# SDHA Succinate dehydrogenase [ubiquinone] flavoprotein subunit, mitochondrial, Equus caballus

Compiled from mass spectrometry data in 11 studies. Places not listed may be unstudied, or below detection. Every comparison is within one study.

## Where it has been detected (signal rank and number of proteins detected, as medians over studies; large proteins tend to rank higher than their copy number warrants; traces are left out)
- right ventricle — no. 47 of 4600 (1 study)
- left ventricle — no. 57 of 3600 (2 studies, 39 to 75)
- right atrium — no. 61 of 3900 (2 studies, 51 to 71)
- left atrium — no. 120 of 3100 (3 studies, 54 to 120)
- sperm — no. 100 of 190 (2 studies, 68 to 130)
- common digital extensor tendon — no. 530 of 3800 (1 study)
- superficial digital flexor tendon — no. 640 of 4600 (1 study)
- deep digital flexor tendon — no. 640 of 3900 (1 study)
- dental pulp — no. 320 of 880 (1 study)
- myofibroblasts — no. 620 of 3200 (1 study)
- yolk sac fluid — no. 380 of 660 (1 study)
- endometrium — no. 900 of 2000 (1 study)
- articular cartilage — no. 1800 of 3000 (1 study)